== cDIP Common Dpr-interacting protein, Drosophila melanogaster ==

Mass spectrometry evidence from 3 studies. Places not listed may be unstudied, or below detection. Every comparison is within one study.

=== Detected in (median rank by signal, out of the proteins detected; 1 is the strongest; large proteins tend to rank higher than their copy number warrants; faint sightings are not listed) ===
- S2 cells: no. 790 of 1400 (1 study)
- S2 cells (Drosophila melanogaster with Cricket paralysis virus): no. 820 of 1400 (1 study)

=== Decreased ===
- whole third instar Drosophila melanogaster larvae | POLγ exonuclease-deficient mtDNA mutator vs tamas wild-type control | 1.6-fold (n=4)
- Drosophila melanogaster prepupae | Lsp2 knockdown vs control | 1.7-fold (n=6)